## Kidney proteome of aged male mice after injection of young-plasma small extracellular vesicles

Aged (21-month-old) male C57BL/6J mice received seven intravenous injections over two weeks of small extracellular vesicles isolated from the plasma of 2-month-old male mice, or of PBS. The study attributes the vesicles' effects to microRNA cargo that raises PGC-1α, a coactivator driving mitochondrial biogenesis and oxidative metabolism. Whole kidney proteins were compared between the groups by iTRAQ.

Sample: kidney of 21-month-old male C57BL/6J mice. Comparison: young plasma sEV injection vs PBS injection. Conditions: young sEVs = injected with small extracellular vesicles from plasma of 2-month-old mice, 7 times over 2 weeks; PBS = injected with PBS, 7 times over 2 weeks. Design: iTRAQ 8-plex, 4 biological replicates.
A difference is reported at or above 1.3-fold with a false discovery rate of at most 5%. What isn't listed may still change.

Of 4007 proteins tested, 82 were higher and 38 lower in “young sEVs” than in “PBS”.

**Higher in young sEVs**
gene_name	accession	name	fold	consistent_replicates	q
H1-2	P15864	Histone H1.2	2.6-fold	4/4	0.04
Pbrm1	Q8BSQ9	Protein polybromo-1	2.3-fold	4/4	0.05
Zyx	Q62523	Zyxin	2.2-fold	4/4	0.03
Fgd4	Q91ZT5	FYVE, RhoGEF and PH domain-containing protein 4	2.1-fold	4/4	0.02
Kazn	Q69ZS8	Kazrin	2.1-fold	4/4	0.02
Fmc1	Q9CR13	Protein FMC1 homolog	1.8-fold	4/4	0.03
Rpa3	Q9CQ71	Replication protein A 14 kDa subunit	1.8-fold	4/4	0.04
Gnb4	P29387	Guanine nucleotide-binding protein subunit beta-4	1.8-fold	4/4	0.03
Mcrip2	Q9CQB2	MAPK regulated corepressor interacting protein 2	1.8-fold	4/4	0.02
Hook2	Q7TMK6	Protein Hook homolog 2	1.7-fold	4/4	0.02
Ero1b	Q8R2E9	ERO1-like protein beta	1.7-fold	4/4	0.03
Q9D7E4	Q9D7E4	UPF0449 protein C19orf25 homolog	1.7-fold	4/4	0.03
Tgtp1	Q62293	T-cell-specific guanine nucleotide triphosphate-binding protein 1	1.6-fold	4/4	0.02
Trmu	Q9DAT5	Mitochondrial tRNA-specific 2-thiouridylase 1	1.6-fold	4/4	0.03
Dtd2	Q8BHA3	D-aminoacyl-tRNA deacylase 2	1.6-fold	4/4	0.03
Chchd5	Q9CQP3	Coiled-coil-helix-coiled-coil-helix domain-containing protein 5	1.6-fold	4/4	0.03
Spcs3	Q6ZWQ7	Signal peptidase complex subunit 3	1.6-fold	4/4	0.03
St14	P56677	Suppressor of tumorigenicity 14 protein homolog	1.6-fold	4/4	0.02
Lmf1	Q3U3R4	Lipase maturation factor 1	1.6-fold	4/4	0.03
Mcm7	Q61881	DNA replication licensing factor MCM7	1.6-fold	4/4	0.03
Ranbp9	P69566	Ran-binding protein 9	1.6-fold	4/4	0.03
Ganab	Q8BHN3	Neutral alpha-glucosidase AB	1.6-fold	4/4	0.03
Ubxn6	Q99PL6	UBX domain-containing protein 6	1.5-fold	4/4	0.02
Ripor1	Q68FE6	Rho family-interacting cell polarization regulator 1	1.5-fold	4/4	0.03
Ppp1r9b	Q6R891	Neurabin-2	1.5-fold	4/4	0.03
Mocs2	Q9Z223	Molybdopterin synthase catalytic subunit	1.5-fold	4/4	0.03
Bltp3b	A2RSJ4	Bridge-like lipid transfer protein family member 3B	1.5-fold	4/4	0.03
Cd9	P40240	CD9 antigen	1.5-fold	4/4	0.03
Fto	Q8BGW1	Alpha-ketoglutarate-dependent dioxygenase FTO	1.5-fold	4/4	0.04
Aebp1	Q640N1	Adipocyte enhancer-binding protein 1	1.5-fold	4/4	0.03
Dhrs7	Q9CXR1	Dehydrogenase/reductase SDR family member 7	1.5-fold	4/4	0.04
Itgb6	Q9Z0T9	Integrin beta-6	1.5-fold	4/4	0.03
Myh4	Q5SX39	Myosin-4	1.4-fold	4/4	0.04
Srsf6	Q3TWW8	Serine/arginine-rich splicing factor 6	1.4-fold	4/4	0.04
Brox	Q8K2Q7	BRO1 domain-containing protein BROX	1.4-fold	4/4	0.03
Nherf4	Q99MJ6	Na(+)/H(+) exchange regulatory cofactor NHE-RF4	1.4-fold	4/4	0.03
Fam98a	Q3TJZ6	Protein FAM98A	1.4-fold	4/4	0.03
Qki	Q9QYS9	KH domain-containing RNA-binding protein QKI	1.4-fold	4/4	0.03
Eml1	Q05BC3	Echinoderm microtubule-associated protein-like 1	1.4-fold	4/4	0.03
Rap2b	P61226	Ras-related protein Rap-2b	1.4-fold	4/4	0.03
Gga2	Q6P5E6	ADP-ribosylation factor-binding protein GGA2	1.4-fold	4/4	0.04
Mtpn	P62774	Myotrophin	1.4-fold	4/4	0.03
Supt5h	O55201	Transcription elongation factor SPT5	1.4-fold	4/4	0.03
Psmd4	O35226	26S proteasome non-ATPase regulatory subunit 4	1.4-fold	4/4	0.03
Idnk	Q8R0J8	Probable gluconokinase	1.4-fold	4/4	0.03
Slc6a19	Q9D687	Sodium-dependent neutral amino acid transporter B(0)AT1	1.4-fold	4/4	0.03
Ldah	Q8BVA5	Lipid droplet-associated hydrolase	1.4-fold	4/4	0.03
Nde1	Q9CZA6	Nuclear distribution protein nudE homolog 1	1.4-fold	4/4	0.03
Alcam	Q61490	CD166 antigen	1.4-fold	4/4	0.05
Rabgef1	Q9JM13	Rab5 GDP/GTP exchange factor	1.4-fold	4/4	0.03
Fscn1	Q61553	Fascin	1.4-fold	4/4	0.03
Brcc3	P46737	Lys-63-specific deubiquitinase BRCC36	1.4-fold	4/4	0.03
Ccdc43	Q9CR29	Coiled-coil domain-containing protein 43	1.4-fold	4/4	0.04
Mettl9	Q9EPL4	Protein-L-histidine N-pros-methyltransferase	1.4-fold	4/4	0.03
Alkbh3	Q8K1E6	Alpha-ketoglutarate-dependent dioxygenase alkB homolog 3	1.4-fold	4/4	0.03
Ctbp2	P56546	C-terminal-binding protein 2	1.4-fold	4/4	0.03
Fhl2	O70433	Four and a half LIM domains protein 2	1.4-fold	4/4	0.03
Dynll1	P63168	Dynein light chain 1, cytoplasmic	1.4-fold	4/4	0.03
Myo1e	E9Q634	Unconventional myosin-Ie	1.3-fold	4/4	0.04
Bag5	Q8CI32	BAG family molecular chaperone regulator 5	1.3-fold	4/4	0.04
Nub1	P54729	NEDD8 ultimate buster 1	1.3-fold	4/4	0.03
Cmtr1	Q9DBC3	Cap-specific mRNA (nucleoside-2'-O-)-methyltransferase 1	1.3-fold	4/4	0.03
Cnnm2	Q3TWN3	Metal transporter CNNM2	1.3-fold	4/4	0.03
Rbm17	Q8JZX4	Splicing factor 45	1.3-fold	4/4	0.03
Tmem259	Q8CIV2	Membralin	1.3-fold	4/4	0.03
Kifap3	P70188	Kinesin-associated protein 3	1.3-fold	4/4	0.05
Denr	Q9CQJ6	Density-regulated protein	1.3-fold	4/4	0.03
Tmem143	Q8VD26	Transmembrane protein 143	1.3-fold	4/4	0.03
Zgpat	Q8VDM1	Zinc finger CCCH-type with G patch domain-containing protein	1.3-fold	4/4	0.03
Pgk2	P09041	Phosphoglycerate kinase 2	1.3-fold	4/4	0.03
Slc25a35	Q5SWT3	Solute carrier family 25 member 35	1.3-fold	4/4	0.04
Sun1	Q9D666	SUN domain-containing protein 1	1.3-fold	4/4	0.03
Tnpo1	Q8BFY9	Transportin-1	1.3-fold	4/4	0.04
Tpm2	P58774	Tropomyosin beta chain	1.3-fold	4/4	0.03
Cdk9	Q99J95	Cyclin-dependent kinase 9	1.3-fold	4/4	0.03
Arpin	Q9D0A3	Arpin	1.3-fold	4/4	0.04
Ccdc177	Q3UHB8	Coiled-coil domain-containing protein 177	1.3-fold	4/4	0.04
Rhob	P62746	Rho-related GTP-binding protein RhoB	1.3-fold	4/4	0.03
Ppm1b	P36993	Protein phosphatase 1B	1.3-fold	4/4	0.03
Tmx3	Q8BXZ1	Protein disulfide-isomerase TMX3	1.3-fold	4/4	0.04
Txlna	Q6PAM1	Alpha-taxilin	1.3-fold	4/4	0.03
Nmral1	Q8K2T1	NmrA-like family domain-containing protein 1	1.3-fold	4/4	0.04

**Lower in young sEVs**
gene	accession	description	fold	consistent_replicates	q
Arf1	P84078	ADP-ribosylation factor 1	2.1-fold	4/4	0.02
Cc2d1a	Q8K1A6	Coiled-coil and C2 domain-containing protein 1A	1.7-fold	4/4	0.03
Nudt6	Q8CH40	Nucleoside diphosphate-linked moiety X motif 6	1.7-fold	4/4	0.03
Cox6a1	P43024	Cytochrome c oxidase subunit 6A1, mitochondrial	1.6-fold	4/4	0.02
Hpn	O35453	Serine protease hepsin	1.6-fold	4/4	0.03
Tmem72	Q8C3K5	Transmembrane protein 72	1.5-fold	4/4	0.02
Mup2	P11589	Major urinary protein 2	1.5-fold	4/4	0.05
Plcl1	Q3USB7	Inactive phospholipase C-like protein 1	1.5-fold	4/4	0.04
Tprkb	Q8QZZ7	EKC/KEOPS complex subunit Tprkb	1.5-fold	4/4	0.03
Mup11	P04938	Major urinary protein 11	1.5-fold	4/4	0.03
Gsta2	P10648	Glutathione S-transferase A2	1.5-fold	4/4	0.03
Mrpl3	Q99N95	Large ribosomal subunit protein uL3m	1.4-fold	4/4	0.04
Mrpl46	Q9EQI8	Large ribosomal subunit protein mL46	1.4-fold	4/4	0.03
Rnf149	Q3U2C5	E3 ubiquitin-protein ligase RNF149	1.4-fold	4/4	0.03
Cox6c	Q9CPQ1	Cytochrome c oxidase subunit 6C	1.4-fold	4/4	0.03
Mtnd4	P03911	NADH-ubiquinone oxidoreductase chain 4	1.4-fold	4/4	0.03
Lemd3	Q9WU40	Inner nuclear membrane protein Man1	1.4-fold	4/4	0.03
Aga	Q64191	N(4)-(beta-N-acetylglucosaminyl)-L-asparaginase	1.4-fold	4/4	0.02
Dcaf7	P61963	DDB1- and CUL4-associated factor 7	1.4-fold	4/4	0.03
Ubqln1	Q8R317	Ubiquilin-1	1.4-fold	4/4	0.02
Ly6a	P05533	Lymphocyte antigen 6A-2/6E-1	1.4-fold	4/4	0.04
Fau	P62862	Ubiquitin-like FUBI-ribosomal protein eS30 fusion protein	1.4-fold	4/4	0.03
Ndufa4	Q62425	Cytochrome c oxidase subunit NDUFA4	1.4-fold	4/4	0.03
Acot6	Q32Q92	Acyl-coenzyme A thioesterase 6	1.4-fold	4/4	0.04
Grb10	Q60760	Growth factor receptor-bound protein 10	1.4-fold	4/4	0.04
Ubl4a	P21126	Ubiquitin-like protein 4A	1.4-fold	4/4	0.03
Trmt1	Q3TX08	tRNA (guanine(26)-N(2))-dimethyltransferase	1.4-fold	4/4	0.04
Bloc1s1	O55102	Biogenesis of lysosome-related organelles complex 1 subunit 1	1.4-fold	4/4	0.03
Pck1	Q9Z2V4	Phosphoenolpyruvate carboxykinase, cytosolic [GTP]	1.3-fold	4/4	0.03
Hkdc1	Q91W97	Hexokinase HKDC1	1.3-fold	4/4	0.04
Ppp3ca	P63328	Protein phosphatase 3 catalytic subunit alpha	1.3-fold	4/4	0.03
Rpl35	Q6ZWV7	Large ribosomal subunit protein uL29	1.3-fold	4/4	0.04
Cuta	Q9CQ89	Protein CutA	1.3-fold	4/4	0.03
Ppp6r1	Q7TSI3	Serine/threonine-protein phosphatase 6 regulatory subunit 1	1.3-fold	4/4	0.04
Gatc	Q8CBY0	Glutamyl-tRNA(Gln) amidotransferase subunit C, mitochondrial	1.3-fold	4/4	0.03
Bccip	Q9CWI3	BRCA2 and CDKN1A-interacting protein	1.3-fold	4/4	0.05
Entpd2	O55026	Ectonucleoside triphosphate diphosphohydrolase 2	1.3-fold	4/4	0.04
Enpp6	Q8BGN3	Glycerophosphocholine cholinephosphodiesterase ENPP6	1.3-fold	4/4	0.03

Several respiratory-chain subunits (COX6A1, COX6C, NDUFA4 and MT-ND4) and mitoribosomal proteins are modestly lower, so this tissue does not show a simple increase in mitochondrial protein. Linker histone H1.2 is among the most increased proteins. Major urinary proteins 2 and 11, which are lower, are made mainly by the liver and reach the kidney from the blood.